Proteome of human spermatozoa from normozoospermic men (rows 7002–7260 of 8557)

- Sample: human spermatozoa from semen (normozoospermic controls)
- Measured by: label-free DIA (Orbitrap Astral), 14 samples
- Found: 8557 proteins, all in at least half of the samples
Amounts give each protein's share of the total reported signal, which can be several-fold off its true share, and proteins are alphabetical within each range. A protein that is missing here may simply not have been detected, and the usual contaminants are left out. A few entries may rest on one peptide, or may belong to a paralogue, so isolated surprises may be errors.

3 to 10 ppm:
AAMDC (Mth938 domain-containing protein); ABCB9 (ABC-type oligopeptide transporter ABCB9); ABL1 (Tyrosine-protein kinase ABL1); ACSBG1 (Long-chain-fatty-acid--CoA ligase ACSBG1); ACSL4 (Long-chain-fatty-acid--CoA ligase 4); ADCY2 (Adenylate cyclase type 2); AKAP7 (A-kinase anchor protein 7 isoforms alpha and beta); ALKBH8 (tRNA (carboxymethyluridine(34)-5-O)-methyltransferase ALKBH8); ANTXR2 (Anthrax toxin receptor 2); AP5S1 (AP-5 complex subunit sigma-1); ARHGDIB (Rho GDP-dissociation inhibitor 2); ARL13B (ADP-ribosylation factor-like protein 13B); ATP9B (Probable phospholipid-transporting ATPase IIB); B4GALT7 (Beta-1,4-galactosyltransferase 7); BAG3 (BAG family molecular chaperone regulator 3); BST2 (Bone marrow stromal antigen 2); BTF3L4 (Transcription factor BTF3 homolog 4); C1orf87 (Uncharacterized protein C1orf87); C1QL4 (Complement C1q-like protein 4); CACUL1 (CDK2-associated and cullin domain-containing protein 1); CADM3 (Cell adhesion molecule 3); CARD6 (Caspase recruitment domain-containing protein 6).
CASP10 (Caspase-10); CCAR1 (Cell division cycle and apoptosis regulator protein 1); CCDC197 (Uncharacterized protein CCDC197); CCM2 (Cerebral cavernous malformations 2 protein); CD40 (Tumor necrosis factor receptor superfamily member 5); CDKN2C (Cyclin-dependent kinase 4 inhibitor C); CEACAM8 (Cell adhesion molecule CEACAM8); CELF1 (CUGBP Elav-like family member 1); CELF2 (CUGBP Elav-like family member 2); CEP63 (Centrosomal protein of 63 kDa); CERS6 (Ceramide synthase 6); CHD4 (Chromodomain-helicase-DNA-binding protein 4); CHN1 (N-chimaerin); CHST12 (Carbohydrate sulfotransferase 12); CHURC1 (Protein Churchill); CIB4 (Calcium and integrin-binding family member 4); CNPY4 (Protein canopy homolog 4); COBL (Protein cordon-bleu); COQ8A (Atypical kinase COQ8A, mitochondrial); COX18 (Cytochrome c oxidase assembly protein COX18, mitochondrial); CPSF6 (Cleavage and polyadenylation specificity factor subunit 6); CREG1 (Protein CREG1).
CREM (cAMP-responsive element modulator); CRISPLD1 (Cysteine-rich secretory protein LCCL domain-containing 1); CRMP1 (Dihydropyrimidinase-related protein 1); CSGALNACT2 (Chondroitin sulfate N-acetylgalactosaminyltransferase 2); CTDSP1 (Carboxy-terminal domain RNA polymerase II polypeptide A small phosphatase 1); CTR9 (RNA polymerase-associated protein CTR9 homolog); CUL7 (Cullin-7); CXCL14 (C-X-C motif chemokine 14); DCAF16 (DDB1- and CUL4-associated factor 16); DCTD (Deoxycytidylate deaminase); DEDD (Death effector domain-containing protein); DENND4A (C-myc promoter-binding protein); DMXL2 (DmX-like protein 2); DNAJB12 (DnaJ homolog subfamily B member 12); DNASE2 (Deoxyribonuclease-2-alpha); DNMT1 (DNA (cytosine-5)-methyltransferase 1); DOLK (Dolichol kinase); DPH6 (Diphthine--ammonia ligase); DTNBP1 (Dysbindin); DXO (Decapping and exoribonuclease protein); ECHDC3 (Enoyl-CoA hydratase domain-containing protein 3, mitochondrial); EMILIN3 (EMILIN-3).
EPB41L4A (Band 4.1-like protein 4A); EPG5 (Ectopic P granules protein 5 homolog); EPM2A (Laforin); ERCC1 (DNA excision repair protein ERCC-1); EVI5 (Ecotropic viral integration site 5 protein homolog); EXOSC6 (Exosome complex component MTR3); FBLIM1 (Filamin-binding LIM protein 1); FBXL2 (F-box/LRR-repeat protein 2); FBXO25 (F-box only protein 25); FBXO42 (F-box only protein 42); FEM1A (Protein fem-1 homolog A); FICD (Protein adenylyltransferase FICD); FKBPL (FK506-binding protein-like); FRY (Protein furry homolog); GALNT17 (Polypeptide N-acetylgalactosaminyltransferase 17); GALNT18 (Polypeptide N-acetylgalactosaminyltransferase 18); GARIN1A (Golgi-associated RAB2 interactor protein 1A); GBA2 (Non-lysosomal glucosylceramidase); GCC2 (GRIP and coiled-coil domain-containing protein 2); GCNA (Germ cell nuclear acidic protein); GCNT3 (Beta-1,3-galactosyl-O-glycosyl-glycoprotein beta-1,6-N-acetylglucosaminyltransferase 3); GIGYF2 (GRB10-interacting GYF protein 2).
GLYCTK (Glycerate kinase); GOLGA6L7 (Golgin subfamily A member 6-like protein 7); GPAT4 (Glycerol-3-phosphate acyltransferase 4); GSDMB (Gasdermin-B); GTF2H2/GTF2H2C (General transcription factor IIH subunit 2); GTF2I (General transcription factor II-I); GUCD1 (Protein GUCD1); GUCY1A1 (Guanylate cyclase soluble subunit alpha-1); GUCY1B1 (Guanylate cyclase soluble subunit beta-1); HMGB3 (High mobility group protein B3); HNRNPAB (Heterogeneous nuclear ribonucleoprotein A/B); HYPK (Huntingtin-interacting protein K); ICAM1 (Intercellular adhesion molecule 1); ICAM3 (Intercellular adhesion molecule 3); IGF2BP2 (Insulin-like growth factor 2 mRNA-binding protein 2); IGFBP3 (Insulin-like growth factor-binding protein 3); IL18R1 (Interleukin-18 receptor 1); IL20 (Interleukin-20); INF2 (Inverted formin-2); INTS5 (Integrator complex subunit 5); IQCM (IQ domain-containing protein M); ISG20 (Interferon-stimulated gene 20 kDa protein).
ITGA6 (Integrin alpha-6); IVL (Involucrin); KBTBD4 (Kelch repeat and BTB domain-containing protein 4); KCNAB2 (Voltage-gated potassium channel subunit beta-2); KCTD10 (BTB/POZ domain-containing adapter for CUL3-mediated RhoA degradation protein 3); KIAA0513 (Uncharacterized protein KIAA0513); KIF20A (Kinesin-like protein KIF20A); KLHDC4 (Kelch domain-containing protein 4); KRIT1 (Krev interaction trapped protein 1); LARP4 (La-related protein 4); LY6H (Lymphocyte antigen 6H); LYSMD2 (LysM and putative peptidoglycan-binding domain-containing protein 2); MAP3K1 (Mitogen-activated protein kinase kinase kinase 1); MATN4 (Matrilin-4); MDN1 (Midasin); METTL9 (Protein-L-histidine N-pros-methyltransferase); MINDY2 (Ubiquitin carboxyl-terminal hydrolase MINDY-2); MLLT1 (Protein ENL); MRPL18 (Large ribosomal subunit protein uL18m); MRPL19 (Large ribosomal subunit protein bL19m); MRPL44 (Large ribosomal subunit protein mL44); MRPL58 (Large ribosomal subunit protein mL62).
MRPS15 (Small ribosomal subunit protein uS15m); MRPS16 (Small ribosomal subunit protein bS16m); MRPS23 (Small ribosomal subunit protein mS23); MRPS28 (Small ribosomal subunit protein bS1m); MRPS30 (Large ribosomal subunit protein mL65); MRPS31 (Small ribosomal subunit protein mS31); MRPS9 (Small ribosomal subunit protein uS9m); MTA3 (Metastasis-associated protein MTA3); MTRF1L (Peptide chain release factor 1-like, mitochondrial); MYO3B (Myosin-IIIb); MZT2B (Mitotic-spindle organizing protein 2B); NAT10 (RNA cytidine acetyltransferase); NAT14 (Probable N-acetyltransferase 14); NCAPG (Condensin complex subunit 3); NCAPG2 (Condensin-2 complex subunit G2); NCAPH2 (Condensin-2 complex subunit H2); NCF1B (Putative neutrophil cytosol factor 1B); NCK2 (Cytoplasmic protein NCK2); NEB (Nebulin); NHLRC3 (NHL repeat-containing protein 3); NR2C2AP (Nuclear receptor 2C2-associated protein); OXA1L (Mitochondrial inner membrane protein OXA1L).
P3H4 (Endoplasmic reticulum protein SC65); PALLD (Palladin); PAQR8 (Membrane progestin receptor beta); PCNP (PEST proteolytic signal-containing nuclear protein); PDCD2 (Programmed cell death protein 2); PDE4A (3',5'-cyclic-AMP phosphodiesterase 4A); PGGHG (Protein-glucosylgalactosylhydroxylysine glucosidase); PHOSPHO2 (Pyridoxal phosphate phosphatase PHOSPHO2); PIGA (Phosphatidylinositol N-acetylglucosaminyltransferase subunit A); PIK3CG (Phosphatidylinositol 4,5-bisphosphate 3-kinase catalytic subunit gamma isoform); PLA2G4D (Cytosolic phospholipase A2 delta); PLAUR (Urokinase plasminogen activator surface receptor); PLD6 (Mitochondrial cardiolipin hydrolase); POLD1 (DNA polymerase delta catalytic subunit); PRKCG (Protein kinase C gamma type); PRMT2 (Protein arginine N-methyltransferase 2); PROS1 (Vitamin K-dependent protein S); PROSER2 (Proline and serine-rich protein 2); PSIP1 (PC4 and SFRS1-interacting protein); PSMB8 (Proteasome subunit beta type-8); PTMA (Prothymosin alpha); PTPN13 (Tyrosine-protein phosphatase non-receptor type 13).
PTPN18 (Tyrosine-protein phosphatase non-receptor type 18); PTPRS (Receptor-type tyrosine-protein phosphatase S); PURG (Purine-rich element-binding protein gamma); QRICH1 (Transcriptional regulator QRICH1); RAB31 (Ras-related protein Rab-31); RAB34 (Ras-related protein Rab-34); RBM39 (RNA-binding protein 39); RCHY1 (RING finger and CHY zinc finger domain-containing protein 1); RDH10 (Retinol dehydrogenase 10); RFC3 (Replication factor C subunit 3); RHOBTB1 (Rho-related BTB domain-containing protein 1); RIC1 (Guanine nucleotide exchange factor subunit RIC1); RILPL1 (RILP-like protein 1); RIOK2 (Serine/threonine-protein kinase RIO2); RNF151 (RING finger protein 151); RNF38 (E3 ubiquitin-protein ligase RNF38); RNPS1 (RNA-binding protein with serine-rich domain 1); RRN3 (RNA polymerase I-specific transcription initiation factor RRN3); SAMD4B (Protein Smaug homolog 2); SASH1 (SAM and SH3 domain-containing protein 1); SATL1 (Spermidine/spermine N(1)-acetyltransferase-like protein 1); SBNO1 (Protein strawberry notch homolog 1).
SCGN (Secretagogin); SERINC5 (Serine incorporator 5); SF3B5 (Splicing factor 3B subunit 5); SGO2 (Shugoshin 2); SH3YL1 (SH3 domain-containing YSC84-like protein 1); SHOC2 (Leucine-rich repeat protein SHOC-2); SIN3A (Paired amphipathic helix protein Sin3a); SLAIN2 (SLAIN motif-containing protein 2); SLC12A9 (Solute carrier family 12 member 9); SLC35F2 (Solute carrier family 35 member F2); SLC37A1 (Glucose-6-phosphate exchanger SLC37A1); SLC4A1AP (Kanadaptin); SLC4A2 (Anion exchange protein 2); SLC7A4 (Cationic amino acid transporter 4); SMAD3 (Mothers against decapentaplegic homolog 3); SMARCC1 (SWI/SNF complex subunit SMARCC1); SMG7 (Nonsense-mediated mRNA decay factor SMG7); SNX13 (Sorting nexin-13); SNX14 (Sorting nexin-14); SNX25 (Sorting nexin-25); SP100 (Nuclear autoantigen Sp-100); SPATA22 (Spermatogenesis-associated protein 22).
SPATA46 (Spermatogenesis-associated protein 46); SRA1 (Steroid receptor RNA activator 1); STK17B (Serine/threonine-protein kinase 17B); SUOX (Sulfite oxidase, mitochondrial); SUV39H2 (Histone-lysine N-methyltransferase SUV39H2); SYCE1 (Synaptonemal complex central element protein 1); TENT5A (Terminal nucleotidyltransferase 5A); TEX10 (Testis-expressed protein 10); TFEB (Transcription factor EB); THRAP3 (Thyroid hormone receptor-associated protein 3); TMEM104 (Transmembrane protein 104); TMEM202 (Transmembrane protein 202); TMEM217 (Transmembrane protein 217); TMEM220 (Transmembrane protein 220); TMT1B (Thiol S-methyltransferase TMT1B); TNFAIP3 (Tumor necrosis factor alpha-induced protein 3); TNFRSF21 (Tumor necrosis factor receptor superfamily member 21); TPRG1L (Tumor protein p63-regulated gene 1-like protein); TRAPPC14 (Trafficking protein particle complex subunit 14); TRIP6 (Thyroid receptor-interacting protein 6); TSPAN5 (Tetraspanin-5); TSPAN9 (Tetraspanin-9).
TTC13 (Tetratricopeptide repeat protein 13); TTC17 (Tetratricopeptide repeat protein 17); TUBGCP5 (Gamma-tubulin complex component 5); TXNDC11 (Thioredoxin domain-containing protein 11); TYSND1 (Peroxisomal leader peptide-processing protease); UBL7 (Ubiquitin-like protein 7); UBQLN4 (Ubiquilin-4); ULK1 (Serine/threonine-protein kinase ULK1); USP38 (Ubiquitin carboxyl-terminal hydrolase 38); USP43 (Ubiquitin carboxyl-terminal hydrolase 43); WDR73 (Integrator complex assembly factor WDR73); WRNIP1 (ATPase WRNIP1); ZC3H11B (Zinc finger CCCH domain-containing protein 11B); ZFYVE21 (Zinc finger FYVE domain-containing protein 21); ZMYM2 (Zinc finger MYM-type protein 2); ZNF330 (Zinc finger protein 330); ZYX (Zyxin).